## HPDL (4-hydroxyphenylpyruvate dioxygenase-like protein), Homo sapiens [Q96IR7]

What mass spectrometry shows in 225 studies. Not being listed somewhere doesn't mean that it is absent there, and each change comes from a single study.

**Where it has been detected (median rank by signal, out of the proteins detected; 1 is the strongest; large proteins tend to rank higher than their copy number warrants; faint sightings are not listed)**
- PSN1 cells | no. 310 of 8900 (1 study)
- HD-MB03 cells | no. 580 of 4300 (2 studies, 540 to 630)
- OE33 cells | no. 710 of 5500 (1 study)
- SW1463 cells | no. 910 of 8600 (1 study)
- LUHMES cells | no. 690 of 4700 (2 studies, 640 to 750)
- jejunal enteroids | no. 840 of 6700 (1 study)
- PEO1 cells | no. 860 of 6300 (1 study)
- SK-N-BE(2) cells | no. 890 of 6600 (2 studies, 800 to 970)
- A431 cells | no. 920 of 6200 (2 studies, 810 to 1000)
- VM-Cub-1 cells | no. 570 of 2400 (1 study)
- SK-N-BE(2) cells (Homo sapiens with Human alphaherpesvirus 3) | no. 940 of 5600 (1 study)
- KYSE-270 cells | no. 1200 of 8300 (1 study)
- 451Lu cells | no. 800 of 4000 (1 study)
- MEG-01 cells | no. 1200 of 7300 (2 studies, 750 to 1600)
- induced hepatocytes | no. 1100 of 5900 (1 study)
- BeWo b30 cells | no. 960 of 4000 (1 study)
- D283 Med cells | no. 1600 of 9600 (1 study)
- H4 neuroglioma cells | no. 1000 of 3500 (1 study)
- OPM-2 cells | no. 1500 of 8100 (1 study)
- IMR-32 cells | no. 970 of 3200 (1 study)
- LP-1 cells | no. 1600 of 8100 (1 study)
- SW48 cells | no. 1000 of 3400 (1 study)
- 143B cells | no. 1300 of 4500 (1 study)
- OMM2.3 cells | no. 1100 of 3300 (1 study)
- trophectoderm-like cells | no. 1800 of 8600 (1 study)
- Caco-2 cells | no. 1500 of 4900 (6 studies, 740 to 2700)
- HaCaT cells | no. 2000 of 9000 (2 studies, 1600 to 2500)
- HT-29 cells | no. 1800 of 6800 (5 studies, 900 to 3900)
- naive pluripotent stem cells | no. 1400 of 4300 (1 study)
- RD cells | no. 1900 of 7700 (2 studies, 1300 to 2500)
- RKO cells | no. 1700 of 5900 (7 studies, 1300 to 3000)
- ACH-3P cells | no. 1100 of 2600 (1 study)
- neuroblastoma cells | no. 1400 of 3800 (1 study)
- SW480 and SW620 cells | no. 1400 of 3700 (1 study)
- OMM2.5 cells | no. 1300 of 3400 (1 study)
- NCM460 cells | no. 830 of 1300 (1 study)
- epithelial cells | no. 1200 of 2900 (1 study)
- SW620 cells | no. 1900 of 6500 (5 studies, 950 to 2600)
- SU.86.86 cells | no. 2100 of 7900 (1 study)
- LS1034 cells | no. 2100 of 7900 (1 study)
- cultured cancer cells | no. 2200 of 8300 (1 study)
- ES-2 cells | no. 1700 of 4800 (1 study)
- pluripotent stem cells | no. 1900 of 5600 (1 study)
- 2102Ep cells | no. 1400 of 3200 (1 study)
- Caco-2 cells (Homo sapiens with Severe acute respiratory syndrome coronavirus 2) | no. 1800 of 5100 (4 studies, 1200 to 3100)
- MCF-7 cells | no. 2000 of 6100 (18 studies, middle half 1400 to 2400)
- LM3 cells | no. 1900 of 5300 (1 study)
- MDA-MB-415 cells | no. 1700 of 4000 (1 study)
- SCC-25 cells | no. 1600 of 3300 (1 study)
- induced pluripotent stem cells | no. 2400 of 7300 (11 studies, middle half 2000 to 2900)
- CaOV3 cells | no. 2000 of 5000 (1 study)
- cancer cell lines | no. 2300 of 6600 (1 study)
- H1688 cells | no. 1300 of 2200 (1 study)
- NUGC-4 cells | no. 1400 of 2300 (1 study)
- hepatocyte-like cells | no. 1600 of 3300 (1 study)
- AML cells | no. 2200 of 6200 (2 studies, 1900 to 2500)
- B-ALL cells | no. 1200 of 1800 (1 study)
- NCI-H838 cells | no. 1600 of 3100 (1 study)
- 92-1 cells | no. 1600 of 2900 (1 study)
- SW480 cells | no. 2500 of 7400 (6 studies, 1500 to 3800)
- HL-60 cells | no. 2200 of 5700 (3 studies, 1700 to 2500)
- NUGC cells | no. 1400 of 2200 (1 study)
- HEL cells | no. 2200 of 5500 (1 study)
- SKM-1 cells | no. 2300 of 6000 (1 study)
- imBMEP-A cells | no. 1800 of 3500 (1 study)
- SIG-M5 cells | no. 2300 of 5800 (1 study)
- colorectal cancer organoids | no. 2400 of 6300 (2 studies, 2200 to 2600)
- Kasumi-1 cells | no. 2100 of 4500 (3 studies, 1000 to 2100)
- Calu-3 cells | no. 2700 of 7400 (2 studies, 2000 to 3300)
- osteosarcoma cells | no. 2600 of 7100 (1 study)
- JeKo-1 cells | no. 2300 of 5500 (1 study)
- RH36 cells | no. 2000 of 4300 (1 study)
- NCI-H1975 cells | no. 1700 of 3000 (1 study)
- Calu-3 cells (Homo sapiens with Severe acute respiratory syndrome coronavirus 2) | no. 2700 of 7400 (4 studies, 2000 to 3600)
- OE19 cells | no. 1800 of 3200 (1 study)
- NB4 cells | no. 2500 of 6000 (1 study)
- HCC1937 cells | no. 2000 of 4100 (1 study)
- colon organoids | no. 2300 of 5400 (2 studies, 1900 to 2800)
- KM12SM cells | no. 2600 of 6700 (1 study)
- H1792 cells | no. 1700 of 2900 (1 study)
- KCNR cells | no. 3100 of 8700 (1 study)
- cervical squamous cell carcinoma cells | no. 2600 of 6300 (1 study)
- COR-L24 cells | no. 3100 of 8500 (1 study)
- iPSC-derived cardiomyocytes | no. 3500 of 11000 (1 study)
- HPAF-II cells | no. 2100 of 3800 (2 studies, 1600 to 2600)
- gastric cancer cell lines | no. 2900 of 7500 (1 study)
- AMO-1 cells | no. 2100 of 3900 (2 studies, 1000 to 3200)
- SK-MEL-239 cells | no. 2300 of 4700 (1 study)
- MV4-11 cells | no. 2800 of 6700 (5 studies, 1200 to 3800)
- SK-BR-3 cells | no. 2300 of 4500 (2 studies, 1100 to 3400)
- CD4+ T cells | no. 3000 of 7700 (2 studies, 1000 to 5000)
- U-87 MG cells | no. 1700 of 2500 (1 study)
- OCI-AML5 cells | no. 2700 of 5900 (1 study)
- HPAC cells | no. 2700 of 6100 (1 study)
- T cells | no. 2300 of 4400 (1 study)
- breast tumor | no. 2300 of 4100 (1 study)
- NCI-H929 cells | no. 3300 of 8500 (1 study)
- lymphoma cell lines | no. 3400 of 9100 (1 study)
- hepatic progenitor cells | no. 2100 of 3400 (1 study)
- BE(2)-C cells | no. 3100 of 7400 (1 study)
- enteroids | no. 2900 of 6300 (1 study)
- KM12C cells | no. 3000 of 6800 (1 study)
- H1299 cells | no. 3200 of 7500 (2 studies, 3100 to 3200)
- H460 cells | no. 2000 of 3000 (1 study)
- OCI-AML2 cells | no. 2700 of 5200 (2 studies, 2500 to 2900)
- NCI-H1568 cells | no. 3100 of 7200 (1 study)
- keratinocytes | no. 2400 of 4300 (1 study)
- RS4;11 cells | no. 2800 of 5800 (1 study)
- T-ALL cells | no. 3300 of 7500 (1 study)
- PLB-985 cells | no. 3000 of 5900 (1 study)
- Mast97 cells | no. 3700 of 8700 (1 study)
- osteoblasts | no. 3300 of 7100 (1 study)
- blastocyst | no. 3000 of 5800 (1 study)
- ChiPS4 cells | no. 2400 of 3900 (1 study)
- A375 cells | no. 3100 of 6200 (10 studies, middle half 2600 to 3300)
- MKL-1 cells (Homo sapiens with Merkel cell polyomavirus) | no. 2500 of 3900 (1 study)
- 22Rv1 cells | no. 3200 of 6300 (4 studies, 690 to 4500)
- HMy2.C1R cells | no. 3600 of 7700 (1 study)
- germinal vesicle oocytes | no. 3200 of 6000 (1 study)
- SD-1 cells | no. 3100 of 5700 (1 study)
- KG-1a cells | no. 3200 of 6000 (1 study)
- OVCAR-8 cells | no. 3300 of 6300 (2 studies, 2900 to 3700)
- patient-derived tumoroids | no. 3400 of 6600 (1 study)
- SH-SY5Y cells | no. 4100 of 9400 (3 studies, 4100 to 4800)
- RPMI-8226 cells | no. 3400 of 6200 (2 studies, 3000 to 3700)
- WaGa cells (Homo sapiens with Merkel cell polyomavirus) | no. 2800 of 4200 (1 study)
- iPSC-derived endothelial cells | no. 3600 of 6700 (1 study)
- A549 cells (Homo sapiens with Human adenovirus C serotype 5) | no. 3300 of 5600 (1 study)
- embryoid bodies | no. 3700 of 7200 (1 study)
- MIA PaCa-2 cells | no. 3400 of 6100 (7 studies, 1500 to 4600)
- A375R cells | no. 3400 of 5600 (1 study)
- ME-1 cells | no. 3400 of 5800 (1 study)
- pancreatic cancer cells | no. 3800 of 7000 (2 studies, 3800 to 3900)
- PL-21 cells | no. 3500 of 5700 (1 study)
- SET-2 cells | no. 3500 of 5900 (1 study)
- A1847 cells | no. 3100 of 4400 (1 study)
- endothelial colony forming cells | no. 4200 of 8300 (1 study)
- induced neurons | no. 4000 of 7600 (1 study)
- Capan-2 cells | no. 3300 of 4900 (1 study)
- NALM-6 cells | no. 4300 of 8100 (1 study)
- HEL92.1.7 cells | no. 3600 of 5800 (1 study)
- embryonic stem cells | no. 4500 of 9000 (3 studies, 3300 to 5100)
- KM12L4a cells | no. 3600 of 5600 (1 study)
- RC-K8 cells | no. 4200 of 7800 (1 study)
- IMR-90 cells | no. 4100 of 7500 (1 study)
- MCF10A cells | no. 3400 of 5000 (2 studies, 1700 to 5200)
- MOLM-13 cells | no. 3700 of 5800 (3 studies, 780 to 3700)
- umbilical vein endothelial cells | no. 4000 of 6700 (1 study)
- intestinal epithelial cell monolayers | no. 3700 of 5500 (1 study)
- Merkel cell carcinoma xenograft tumor (Homo sapiens with Mus musculus) | no. 5100 of 11000 (1 study)
- JJN-3 cells | no. 4600 of 8400 (1 study)
- MAST109 cells | no. 4800 of 8700 (1 study)
- prostate cancer cells | no. 5000 of 9600 (1 study)
- MM1 cells | no. 4000 of 5900 (1 study)
- LS180 cells | no. 5500 of 11000 (1 study)
- TT cells | no. 4800 of 8100 (1 study)
- iPSC-derived dopaminergic neurons | no. 5000 of 8800 (1 study)
- A549 cells | no. 4700 of 7500 (5 studies, 2900 to 5600)
- BLM cells | no. 4800 of 7700 (1 study)
- K029A cells | no. 4300 of 6300 (1 study)
- HaCaT cells (Homo sapiens with Human alphaherpesvirus 1) | no. 4500 of 6600 (1 study)
- hESC-derived organoids | no. 4700 of 7200 (1 study)
- NCI-H2030 cells | no. 5100 of 7900 (1 study)
- SW1990 cells | no. 4900 of 7000 (1 study)
- foreskin fibroblasts | no. 5600 of 8800 (1 study)
- A549 cells (Homo sapiens with Influenza A virus) | no. 5500 of 8600 (1 study)
- ovarian tumor | no. 5600 of 8900 (1 study)
- fibroblasts | no. 5200 of 7600 (1 study)
- BT-549 cells | no. 5200 of 7500 (1 study)
- PANC-1 cells | no. 5800 of 8400 (1 study)
- SK-MEL-28 cells | no. 6600 of 11000 (1 study)
- SNU-C5 cells (Homo sapiens with Escherichia coli) | no. 6200 of 9100 (1 study)
- MDA-MB-468 cells | no. 7100 of 11000 (1 study)

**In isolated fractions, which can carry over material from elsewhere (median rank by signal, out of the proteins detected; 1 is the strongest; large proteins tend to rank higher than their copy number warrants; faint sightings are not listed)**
- HD-MB03 cells, nucleus | no. 220 of 2200 (1 study)
- induced pluripotent stem cells, mitochondria-enriched membranes | no. 770 of 3300 (1 study)

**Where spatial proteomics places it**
- mitochondrion | NCI-H2009 cells, THP-1 cells
- nucleus (UniProt gives mitochondrion) | NCI-H1568 cells

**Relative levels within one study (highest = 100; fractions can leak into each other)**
- bone cancer cell lines 100, large intestine cancer cell lines 98, ovary cancer cell lines 51, esophagus cancer cell lines 50, down to pleura cancer cell lines 11
- SK-BR-3 cells 100, LCC2 cells 99, MCF7 cells 65, HCC1937 cells 59, down to HCC1954 cells 33
- HCC38 cells 100, MCF7 cells 75, SUM149PT cells 68, HCC1143 cells 42, down to MDA-MB-157 cells 20
- HCC2157 cells 100, HCC1937 cells 76, HCC1599 cells 75, MDA-MB-468 cells 60, down to MDA-MB-231 cells 43
- induced pluripotent stem cells 100, embryoid bodies 72, foreskin fibroblasts 22
- RKO cells 100, HT-29 cells 68, induced pluripotent stem cells 53
- embryonic stem cells 100, embryoid bodies 72, foreskin fibroblasts 56
- Kasumi-1 cells 100, SKM-1 cells 90, SIG-M5 cells 84, HL-60 cells 77, down to ML-2 cells 9
- A375 cells 100, G-361 cells 57, SK-MEL-3 cells 22, SK-MEL-1 cells 20, down to SH-4 cells 3
- TANOUE cells 100, MOLT-17 cells 94, COG-LL-356h cells 90, RCH-ACV cells 89, down to 697 cells 16
- KYSE-270 cells 100, SU.86.86 cells 48, COR-L24 cells 25, TT cells 9
- 2102Ep cells 100
- HuH-1 cells 100, PH5CH hepatocytes 7, SNU-182 cells 4, Huh7 cells 1, down to SNU-387 cells 1
- HPAC cells 100, MIA PaCa-2 cells 34, SW1990 cells 23, AsPC-1 cells 20, down to Panc 10.05 cells 3
- RKO cells 100, MCF7 cells 61, HepG2 cells 6, LNCaP cells 5, down to GAMG cells 2
- HuH-1 cells 100, PH5CH cells 7, PH5CM-LTb1 cells 6, PH5CH-LTm cells 5, down to SNU-387 cells 1
- ES-2 cells 100, CaOV3 cells 94, OVSAHO cells 26, KURAMOCHI cells 20, down to NIH:OVCAR-3 cells 12

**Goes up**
- thalidomide-degrader-resistant vs parental [human A1847 ovarian cancer cells]: 2x (n=4)
- alpha variant SARS-CoV-2 (7 days) vs not infected [human Calu-3 lung adenocarcinoma cells]: 1.4x (n=3)
- interferon gamma (600 ng/ml, 48 h) vs DMSO vehicle control [colorectal cancer patient-derived organoid cells expanded in culture]: 1.4x (n=3)
- DAP5 shRNA knockdown vs non-targeting shRNA [human H9 embryonic stem cells grown on Matrigel after passage on mouse feeder fibroblasts]: 3.1x (n=4)
- hypoxia (1% O2, 1 week) vs normoxia (21% O2) [human HEK293 wild-type cells]: 3.4x (n=3)
- induced hepatocytes vs iPSCs, both control [induced hepatocytes differentiated from human iPSCs in culture vs human induced pluripotent stem cells]: 1.5x (n=5)
- iPSC 201B7 vs parental dermal fibroblasts [human induced pluripotent stem cells 201B7 vs human dermal fibroblasts HDF1388 in culture]: 1.6x (n=3)
- inducible KRAB-dCas9 line vs parental line [human kucg_2 induced pluripotent stem cells]: 6.1x (n=3)
- chronic BRAF-inhibitor resistant vs parental, both DMSO-treated [human K029A melanoma cells]: 10x (n=3)
- stimulation (anti-CD3/CD28, IL-12, IL-18, 18 h) vs IL-2 only [IL-2 expanded human MAIT cells isolated from blood and cultured]: 3.4x (n=4)
- tamoxifen-resistant (TAMR) vs parental, both serum-starved and unstimulated [human MCF7 breast cancer cells]: 2.1x (n=3)
- tamoxifen-resistant (TAMR) cells with 4-hydroxytamoxifen vs parental cells in normal medium [human MCF7 breast cancer cells]: 2.2x (n=3)
- E14 (1 µM, 18 h) vs DMSO [human MM.1S multiple myeloma cells]: 1.8x (n=4)
- KANSL2 overexpression vs empty-vector control [human NCI-H929 multiple myeloma cells]: 1.3x (n=4)
- KSFM vs MEM culture medium in RWPE-1 cells [human RWPE-1 benign prostate epithelial cells]: 1.8x (n=3)
- oxaliplatin vs untreated, both with scramble siRNA [human SW620 colorectal cancer cells]: 3.2x (n=3)
- oxaliplatin vs untreated, both with OGT knockdown [human SW620 colorectal cancer cells]: 1.9x (n=3)
- SW620 vs SW480 cells [human SW620 colorectal adenocarcinoma cells vs human SW480 colorectal adenocarcinoma cells]: 1.3x (n=3)
- chronic vs acute stimulation at day 6 [in vitro stimulated primary human T cells]: 2x (n=3)
- chronic vs acute stimulation at day 8 [in vitro stimulated primary human T cells]: 2.3x (n=3)

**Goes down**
- PeS-9 (4 µM, 48 h) vs DMSO vehicle [human 22Rv1 prostate cancer cells]: 2.6x (n=3)
- 22Rv1 prostate cancer cells vs benign RWPE-1 cells, both in MEM [human 22Rv1 prostate cancer cells vs human RWPE-1 benign prostate epithelial cells]: 1.8x (n=3)
- cisplatin vs dimethylformamide vehicle [human A549 lung carcinoma cells]: 1.7x (n=5)
- cortical organoids (IDMA medium) vs undifferentiated iPSCs [10-week cortical organoids differentiated from human induced pluripotent stem cells vs human induced pluripotent stem cells (UCLiOO017-A-1 line)]: quantified only in iPSC (n=3)
- GC7 vs untreated [human DU145 prostate cancer cells]: 2.7x (n=3)
- embryoid bodies vs iPSCs [embryoid bodies differentiated from human hi12 iPSCs vs human hi12 induced pluripotent stem cells]: 1.4x (n=3)
- embryoid body differentiation vs undifferentiated stem cells [embryoid bodies differentiated from human H9 embryonic stem cells vs human H9 embryonic stem cells]: 2x (n=3)
- embryoid body differentiation vs undifferentiated stem cells [embryoid bodies differentiated from human HS980 embryonic stem cells vs human HS980 embryonic stem cells]: 1.4x (n=3)
- doxycycline-induced EWSR1-FLI1 knockdown vs untreated [human EW-1 Ewing sarcoma cells with doxycycline-inducible EWSR1-FLI1 shRNA]: 1.6x (n=3)
- doxycycline-induced EWSR1-ERG knockdown vs untreated [human EW-3 Ewing sarcoma cells with doxycycline-inducible EWSR1-ERG shRNA]: 1.5x (n=3)
- ADAM12S overexpression vs ZsGreen control [human H1688 small cell lung cancer cells stably expressing ZsGreen]: 1.6x (n=3)
- gefitinib-resistant HCC827/GR vs parental HCC827 [human HCC827 lung adenocarcinoma cells]: 4.2x (n=3)
- HNF4A DNA-binding domain deletion vs wild type, at day 9 [hepatic progenitor cells (day 9 of differentiation) derived from human embryonic stem cells]: 3x (n=4)
- HNF4A SUMO consensus motif mutant (K365R, D367A) vs wild type, at day 9 [hepatic progenitor cells (day 9 of differentiation) derived from human embryonic stem cells]: 2.3x (n=4)
- HNF4A DNA-binding domain deletion vs wild type, at day 16 [immature hepatocytes (day 16 of differentiation) derived from human embryonic stem cells]: 3.4x (n=4)
- venetoclax-azacitidine resistant subline vs parental [human HL-60 acute myeloid leukemia cells]: 1.5x (n=4)
- 50 µM mitragynine (24 h) vs DMSO vehicle [human HT-29 colorectal adenocarcinoma cells]: 1.6x (n=5)
- day 7 vs day 0 of differentiation [human imBMEP-A immortalized bone marrow erythroid progenitor cells]: 2.3x (n=8)
- replicative senescent vs proliferative [NP-40-soluble fraction of human IMR90 lung fibroblasts]: 2.4x (n=4)
- replicative senescent vs proliferative, both ATP-supplemented [NP-40-soluble fraction of human IMR90 lung fibroblasts]: 2.2x (n=4)
- replicative senescent vs proliferative [total lysate of human IMR90 lung fibroblasts]: 2x (n=4)
- hydrogen peroxide (2 h, lysed 24 h later) vs untreated [proliferative early-passage human IMR90 lung fibroblasts]: 1.6x (n=3)
- replicative senescent vs proliferative cells [human IMR90 lung fibroblasts]: 1.8x (n=4)
- replicative senescence vs proliferative cells [human IMR90 lung fibroblasts]: 1.6x (n=4)
- replicative senescence vs proliferative [human IMR90 lung fibroblasts]: 2.3x (n=4)
- replicative senescence vs proliferative, both treated with 8 uM Bortezomib for 4 h [human IMR90 lung fibroblasts]: 2.3x (n=4)
- day 1 vs day 0 of neuronal differentiation [H9 human embryonic stem cells differentiating into induced neurons by NGN2 induction]: 2x (n=2)
- day 2 vs day 0 of neuronal differentiation [H9 human embryonic stem cells differentiating into induced neurons by NGN2 induction]: 2.4x (n=2)
- day 4 vs day 0 of neuronal differentiation [H9 human embryonic stem cells differentiating into induced neurons by NGN2 induction]: 3.5x (n=2)
- day 6 vs day 0 of neuronal differentiation [H9 human embryonic stem cells differentiating into induced neurons by NGN2 induction]: 4.9x (n=2); this study has 3 more such comparisons
- day 7 of neuronal induction vs undifferentiated iPSCs [human iPSC-derived cells carrying doxycycline-inducible NGN2, cultured feeder-free]: 2.7x (n=3)
- day 14 of neuronal induction vs undifferentiated iPSCs [human iPSC-derived cells carrying doxycycline-inducible NGN2, cultured feeder-free]: 3.3x (n=3)
- apical-out suspension culture vs Matrigel culture, both in differentiation medium for 6 days [human jejunal enteroids derived from adult stem cells]: 3.4x (n=4)
- LNCaP prostate cancer cells vs benign RWPE-1 cells, both in MEM [human LNCaP prostate cancer cells vs human RWPE-1 benign prostate epithelial cells]: quantified only in RWPE-1 MEM (n=3)
- day 15 of differentiation vs day 0, wild type [human LUHMES cells differentiated towards neurons in culture]: 5.5x (n=3)
- STARD7 shRNA knockdown vs control shRNA [human MCF7 breast cancer cells]: 2x (n=3)
- long-term estrogen-deprived (LTED) vs parental, both serum-starved and unstimulated [human MCF7 breast cancer cells]: 3x (n=3)
- long-term estrogen-deprived (LTED) cells in their own estrogen-free medium vs parental cells in normal medium [human MCF7 breast cancer cells]: 3x (n=3)
- long-term estrogen deprivation vs parental regular medium [human MCF7 breast cancer cells]: 3.1x (n=3)
- TGF-beta (24 h) vs unstimulated [human NCI-H1975 lung carcinoma cells]: 1.6x (n=3)
- neural progenitor cells vs pluripotent stem cells [neural progenitor cells differentiated from human induced pluripotent stem cells vs human induced pluripotent stem cells]: quantified only in iPSC (n=6)
- day 21 neural stem cells vs day 0 iPSCs [3D neural stem cell spheroids derived from human SBAD2 iPSCs by neural induction vs human SBAD2 induced pluripotent stem cells]: quantified only in hiPSC D0 (n=5)
- ZNF217 knockout vs wild type [human RC-K8 lymphoma cell clones]: 1.6x (n=4)
- day 3 vs day 0 of neuronal induction, 2D culture [human ReNcell neural stem cells differentiated into neurons]: 1.5x (n=2)
- day 8 vs day 0 of neuronal induction, 2D culture [human ReNcell neural stem cells differentiated into neurons]: 1.5x (n=2)
- day 18 vs day 0 of neuronal induction, 2D culture [human ReNcell neural stem cells differentiated into neurons]: 1.6x (n=2)
- CTCF degradation by IAA (48 h) vs untreated [human SEM B-cell acute lymphoblastic leukemia cells carrying an auxin-inducible degron on CTCF]: 1.5x (n=3)
- 2% DMSO vs N2B27 medium without DMSO [human naive pluripotent stem cells differentiated in 2D culture toward trophectoderm]: 2.9x
- TA shRNA knockdown vs no knockdown, both with doxycycline for 9 days [human WaGa Merkel cell carcinoma cells]: 1.8x (n=3)

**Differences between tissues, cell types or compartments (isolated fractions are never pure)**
- embryonal carcinoma cells vs foreskin fibroblasts [Homo sapiens]: quantified only in EC cells (n=3)
- fibroblasts vs iPSCs [Homo sapiens]: 4.4x lower (n=3)
- foreskin fibroblasts vs HS980 embryonic stem cells [Homo sapiens]: 1.8x lower (n=3)
- hiPS cells vs HEK293 cells, both carrying inducible KRAB-dCas9 [Homo sapiens]: 70x higher (n=3)
- KURAMOCHI vs CAOV3 cells [Homo sapiens]: 4.7x lower (n=6)
- RKO cells vs iPSCs [Homo sapiens]: 1.9x higher (n=3)
- SCC-25 cells vs HSC-6 cells [Homo sapiens]: quantified only in SCC-25 (n=3)